**scramb2 (Phospholipid scramblase), Drosophila melanogaster**

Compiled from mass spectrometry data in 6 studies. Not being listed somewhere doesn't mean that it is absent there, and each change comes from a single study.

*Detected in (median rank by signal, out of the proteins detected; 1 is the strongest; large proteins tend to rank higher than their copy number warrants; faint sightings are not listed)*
• head [#2600 of 5300 (3 studies, 1700 to 2600)]
• prepupa [#2900 of 6900 (1 study)]
• S2R+ cells [#2900 of 4200 (1 study)]

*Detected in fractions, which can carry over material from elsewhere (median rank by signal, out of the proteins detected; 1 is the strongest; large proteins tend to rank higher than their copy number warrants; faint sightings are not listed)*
• L2-4 cells, soluble nuclear extract [#1100 of 3800 (1 study)]
• L2-4 cells, membranes [#1100 of 3900 (1 study)]

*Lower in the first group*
• Fl(2)d knockdown vs lacZ control knockdown, in Drosophila S2R+ cells: 2.1× (n=4)